## Proteome of laser-microdissected germinal centre B cells from a human lymph node with composite lymphoma [1-376 of 3011]

Germinal centre B cells were cut by laser capture microdissection from a formalin-fixed, paraffin-embedded lymph node of a patient whose node contained both classical Hodgkin lymphoma and small lymphocytic lymphoma. This approach, called Deep Visual Proteomics, profiles the proteins of a chosen cell type in its tissue context. Germinal centres are where B cells proliferate and mature during an immune response, and here they serve as the non-malignant B-cell reference.

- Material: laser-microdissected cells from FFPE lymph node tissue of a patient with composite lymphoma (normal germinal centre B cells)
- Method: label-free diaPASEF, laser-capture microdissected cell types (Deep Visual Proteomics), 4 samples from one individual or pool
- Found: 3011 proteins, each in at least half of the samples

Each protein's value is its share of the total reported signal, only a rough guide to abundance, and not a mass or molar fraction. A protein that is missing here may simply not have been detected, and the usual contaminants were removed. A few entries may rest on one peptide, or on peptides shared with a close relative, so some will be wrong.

1. H2AX/H2AC21; 11%
2. H2BC12L/H2BC1; 7.6%
3. POTEF/POTEI/ACTB/…; 5.2%
4. H1-4/H1-3/H1-2; 2.9%
5. ACTB/ACTG1/ACTA1; 1.7%
6. H4C1; 1.5%
7. H1-5; 1.2%
8. GAPDH; 0.92%
9. EEF1A1; 0.87%
10. UBB/UBC/RPS27A/…; 0.84%
11. TUBB/TUBB3/TUBB2A/…; 0.8%
12. VIM; 0.77%
13. PKM; 0.65%
14. PFN1; 0.57%
15. HNRNPA2B1; 0.56%
16. PPIA; 0.53%
17. TMSB4X/TMSB10; 0.51%
18. HSPA8; 0.5%
19. TPM3/TPM2/TPM1/…; 0.49%
20. TPI1; 0.46%
21. HNRNPU; 0.44%
22. PRDX1/PRDX4; 0.44%
23. ATP5F1A; 0.44%
24. H2AC4/H2AC18/H2AC25; 0.44%
25. CORO1A; 0.42%
26. LMNB1; 0.42%
27. NPM1; 0.4%
28. HNRNPM; 0.36%
29. H3C1/H3-3A/H3C15; 0.33%
30. TUBA4A; 0.32%
31. LCP1; 0.32%
32. ENO1; 0.32%
33. ACTBL2; 0.31%
34. EEF2/EFTUD2; 0.31%
35. PRDX2/PRDX1; 0.3%
36. ATP5F1B; 0.3%
37. PEBP1; 0.28%
38. ARHGDIB; 0.28%
39. HSP90AA1/HSP90AB1; 0.26%
40. H2BC1; 0.26%
41. TUBB4A/TUBB/TUBB4B/…; 0.26%
42. HNRNPC; 0.25%
43. HNRNPA1; 0.25%
44. NONO; 0.24%
45. H1-3; 0.24%
46. COTL1; 0.23%
47. CFL1; 0.23%
48. SRSF3; 0.22%
49. H2BC17/H2BC3; 0.22%
50. NCL; 0.21%
51. DDX39A/DDX39B; 0.21%
52. MCM5; 0.2%
53. HSP90AB1; 0.2%
54. RBMX/RBMXL1; 0.2%
55. RAB5A; 0.2%
56. DDX5/DDX17; 0.19%
57. CALM1/CALM2/CALM3; 0.19%
58. HNRNPK; 0.19%
59. LDHB; 0.19%
60. YWHAZ; 0.19%
61. TUBA1A; 0.18%
62. H1-2; 0.18%
63. RAC2/RAC1; 0.18%
64. YWHAQ/YWHAB/YWHAG/…; 0.18%
65. NLN; 0.17%
66. PGK1; 0.17%
67. PSME1; 0.17%
68. SFPQ; 0.17%
69. KHDRBS1; 0.17%
70. EIF4A1/EIF4A2; 0.16%
71. HSPE1; 0.16%
72. MFHAS1; 0.16%
73. LDHA; 0.16%
74. CS; 0.16%
75. SH3BGRL3; 0.16%
76. ANP32A; 0.16%
77. RAN; 0.16%
78. SHMT2; 0.15%
79. H2AZ1/H2AZ2; 0.15%
80. HSPA9; 0.15%
81. ALDOA; 0.15%
82. HMGB1; 0.15%
83. TAGLN2; 0.14%
84. HSPA5/HSPA8/HSPA2; 0.14%
85. PCBP1; 0.14%
86. MSN; 0.14%
87. RPL23A; 0.14%
88. H2AC18; 0.14%
89. MACROH2A1/MACROH2A2; 0.14%
90. PTMA; 0.14%
91. MYL6; 0.14%
92. ANXA6; 0.14%
93. HSPD1; 0.13%
94. DHX9; 0.13%
95. RPL6; 0.13%
96. HNRNPD; 0.13%
97. DNTTIP2; 0.13%
98. RPSA; 0.13%
99. CLIC1; 0.13%
100. TALDO1; 0.12%
101. PARP1; 0.12%
102. SET; 0.12%
103. LSP1; 0.12%
104. PSMA4; 0.12%
105. KHSRP; 0.12%
106. EZR; 0.12%
107. TRA2B; 0.12%
108. MYH9; 0.12%
109. PDIA3; 0.11%
110. HSP90B1; 0.11%
111. ALOX5AP; 0.11%
112. S100A6; 0.11%
113. SOD1; 0.11%
114. RPL13; 0.11%
115. SRSF4/SRSF5/SRSF6; 0.11%
116. RPL30; 0.1%
117. CCT2; 0.1%
118. GANAB; 0.1%
119. HBA1; 0.1%
120. PARK7; 0.1%
121. THRAP3; 0.1%
122. DLST; 0.1%
123. HBD/HBB; 0.1%
124. S100A4; 0.1%
125. TKT; 0.1%
126. SRSF7; 0.1%
127. LTA4H; 0.099%
128. PA2G4; 0.099%
129. PHB2; 0.099%
130. SSBP1; 0.098%
131. MDH1; 0.098%
132. UBE2N; 0.097%
133. PDCD4; 0.097%
134. RPL12; 0.097%
135. FUBP1; 0.097%
136. XRCC6; 0.095%
137. TUFM; 0.095%
138. EIF4A3/EIF4A1/EIF4A2; 0.094%
139. HNRNPL; 0.092%
140. API5; 0.092%
141. TMEM109; 0.092%
142. SND1; 0.091%
143. RPS14; 0.091%
144. GDI1/GDI2; 0.091%
145. CCT8; 0.09%
146. CAPG; 0.09%
147. PGAM1; 0.09%
148. COL6A3; 0.088%
149. XRCC5; 0.088%
150. H2AC21; 0.085%
151. ELAVL1; 0.085%
152. RNH1; 0.083%
153. PHB1; 0.083%
154. HADHB; 0.083%
155. KPNB1; 0.082%
156. YWHAH; 0.082%
157. SNRPGP15/SNRPG; 0.082%
158. TMPO; 0.081%
159. IGHG1/IGHG2; 0.081%
160. RPL15; 0.08%
161. MDH2; 0.08%
162. SAMHD1; 0.079%
163. PTPN6; 0.077%
164. PSMB8; 0.075%
165. LASP1; 0.075%
166. CCT3; 0.075%
167. PRKDC; 0.074%
168. HNRNPR/SYNCRIP; 0.074%
169. MATR3; 0.074%
170. TXN; 0.074%
171. ERH; 0.073%
172. MIF; 0.072%
173. RBM14; 0.072%
174. AK2; 0.072%
175. RPS3; 0.072%
176. RPL32; 0.071%
177. LAP3; 0.071%
178. HNRNPH3; 0.071%
179. ILF3; 0.071%
180. SUB1; 0.071%
181. EIF3CL/EIF3C; 0.071%
182. IQGAP1; 0.07%
183. COL1A2; 0.07%
184. NOP58; 0.07%
185. DBI; 0.069%
186. FABP5; 0.069%
187. PDLIM1; 0.069%
188. STAT1; 0.069%
189. UBA1; 0.069%
190. S100A11; 0.068%
191. GLS2; 0.068%
192. GPI; 0.068%
193. RACK1; 0.068%
194. HSD17B10; 0.067%
195. HSPA1A/HSPA1B; 0.067%
196. NASP; 0.067%
197. IL16; 0.067%
198. COL6A1; 0.066%
199. ATP5IF1; 0.066%
200. ANXA5; 0.066%
201. WDR1; 0.065%
202. TLN1; 0.065%
203. YWHAB; 0.065%
204. RAB11B; 0.065%
205. RPL27A; 0.064%
206. POLE2; 0.064%
207. UQCRFS1; 0.064%
208. TRIM28; 0.064%
209. PGLS; 0.064%
210. TUBB4B; 0.064%
211. PABPN1; 0.063%
212. PSMB1; 0.063%
213. HNRNPF; 0.063%
214. FLNA; 0.063%
215. ETFB; 0.063%
216. UFC1; 0.062%
217. STIP1; 0.062%
218. RPS12; 0.062%
219. PSMD11; 0.062%
220. MCM2; 0.061%
221. GARRE1; 0.061%
222. HNRNPH1/HNRNPH2; 0.061%
223. LSM2; 0.061%
224. TTF2; 0.06%
225. SCP2; 0.06%
226. CAP1; 0.06%
227. TYMP; 0.06%
228. HNRNPDL; 0.06%
229. RPL29; 0.059%
230. PTBP1; 0.059%
231. RPS10; 0.059%
232. SARNP; 0.058%
233. GMFG/GMFB; 0.058%
234. TSTD1; 0.057%
235. U2AF2; 0.057%
236. RBM25; 0.057%
237. CSK; 0.057%
238. RPS9; 0.057%
239. GNAI2/GNAI3/GNAS; 0.056%
240. ARPC3; 0.056%
241. MNDA; 0.056%
242. FUS/TAF15; 0.056%
243. SF3B2; 0.056%
244. APOA1; 0.056%
245. PTBP3/PTBP1; 0.056%
246. GSTO1; 0.056%
247. HNRNPUL2; 0.055%
248. PSMA1; 0.055%
249. RPS8; 0.055%
250. ACTR3; 0.055%
251. EIF4H; 0.054%
252. GIMAP4; 0.054%
253. CAPZA2/CAPZA1; 0.054%
254. ARHGDIA; 0.054%
255. MAPK1; 0.054%
256. COX6C; 0.053%
257. BLM; 0.053%
258. SUMO1; 0.053%
259. RPS11; 0.053%
260. PSMA5; 0.053%
261. SNRNP70; 0.053%
262. YWHAG; 0.053%
263. ARPC4; 0.052%
264. TGFBI; 0.052%
265. ILF2; 0.052%
266. RPS19; 0.052%
267. TPT1; 0.052%
268. PGM2; 0.05%
269. RPL8; 0.05%
270. RPL28; 0.05%
271. MX1; 0.049%
272. CYFIP2; 0.049%
273. EEF1D; 0.049%
274. TCEA1; 0.049%
275. ARPC5; 0.049%
276. CCT6A; 0.048%
277. ME2; 0.048%
278. RAB1A/RAB1B; 0.048%
279. VCP; 0.048%
280. ATP5PO; 0.048%
281. IKZF1/IKZF3; 0.048%
282. LMNB2; 0.048%
283. CAT; 0.048%
284. SF3B1; 0.047%
285. COL1A1; 0.047%
286. CAND1; 0.047%
287. TRIR; 0.047%
288. RPL10A; 0.047%
289. SLC25A5/SLC25A6; 0.047%
290. SF3B3; 0.046%
291. RTCB; 0.046%
292. SLC25A3; 0.046%
293. IVD; 0.046%
294. HMGB2; 0.046%
295. SEPTIN7; 0.046%
296. CCT4; 0.046%
297. TAPBP; 0.046%
298. COL6A2; 0.046%
299. PHYKPL; 0.046%
300. ANXA2; 0.045%
301. TAP2; 0.045%
302. HNRNPA3; 0.045%
303. NAGK; 0.044%
304. CNDP2; 0.044%
305. GSR; 0.044%
306. EWSR1; 0.044%
307. MRTO4; 0.044%
308. RPL19; 0.044%
309. LGALS9; 0.044%
310. LMNA; 0.043%
311. MYL1/MYL3; 0.043%
312. RPLP2; 0.043%
313. RPL7; 0.043%
314. SERPINB1; 0.043%
315. AHCY; 0.043%
316. PRKCSH; 0.043%
317. SERPINA1; 0.043%
318. CCAR1; 0.043%
319. ACADM; 0.043%
320. RPL35A; 0.042%
321. PRPF8; 0.042%
322. PPP2R1A; 0.042%
323. ERP29; 0.042%
324. PRPF19; 0.042%
325. PPIB; 0.042%
326. DDOST; 0.042%
327. COLQ; 0.041%
328. MVP; 0.041%
329. ACO2; 0.041%
330. SOD2; 0.041%
331. CAPZB; 0.04%
332. TCP1; 0.04%
333. RBM39; 0.04%
334. UBTF; 0.04%
335. CBX3; 0.04%
336. THUMPD1; 0.039%
337. HNRNPA0; 0.039%
338. GSN; 0.039%
339. HP1BP3; 0.039%
340. HCLS1; 0.039%
341. ATP2A3; 0.039%
342. TPM4; 0.039%
343. PSMA7; 0.039%
344. PSME2; 0.038%
345. DBNL; 0.038%
346. SRSF6; 0.038%
347. RAP1B/RAP1A; 0.038%
348. APEX1; 0.038%
349. ATAD3A; 0.038%
350. TPP1; 0.038%
351. RPS23; 0.037%
352. PML; 0.037%
353. PNP; 0.037%
354. ECH1; 0.037%
355. CCT7; 0.037%
356. SNRPD3; 0.037%
357. ABHD14B; 0.037%
358. UBE2V1/UBE2V2; 0.037%
359. SHROOM3; 0.036%
360. GDI2; 0.036%
361. WARS1; 0.036%
362. COPB2; 0.036%
363. ALDH9A1; 0.036%
364. DDX17; 0.036%
365. PRDX3; 0.036%
366. MYL12B/MYL12A; 0.036%
367. HSPB1; 0.036%
368. EML4; 0.036%
369. H1-10; 0.036%
370. ATIC; 0.035%
371. SEPTIN1; 0.035%
372. ACTR2; 0.035%
373. CAPZA1; 0.035%
374. FARSA; 0.035%
375. POTEI/POTEKP; 0.035%
376. ZNF207; 0.035%

Histones lead the list, as expected for small, nucleus-rich lymphocytes, followed by actin, tubulin and glycolytic enzymes. Leukocyte cytoskeletal proteins such as coronin-1A, plastin-2 and Rho GDP-dissociation inhibitor 2 rank high. The four replicates are technical repeats from a single patient.